## protein-tyrosine-phosphatase (Os06g0110100) in Oryza sativa

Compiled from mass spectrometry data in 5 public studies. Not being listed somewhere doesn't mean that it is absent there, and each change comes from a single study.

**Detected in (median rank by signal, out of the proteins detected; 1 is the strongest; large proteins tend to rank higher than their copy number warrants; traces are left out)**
seed	no. 950 of 6000 (1 study)
shoot	no. 2100 of 4300 (1 study)
shoot (Oryza sativa with Rhizoctonia solani)	no. 2200 of 4300 (1 study)
leaf	no. 3400 of 7800 (3 studies, 2600 to 4200)
seedling	no. 2500 of 4200 (1 study)

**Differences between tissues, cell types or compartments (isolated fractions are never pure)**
Oryza sativa; seed vs leaf: 7.5x higher (n=3)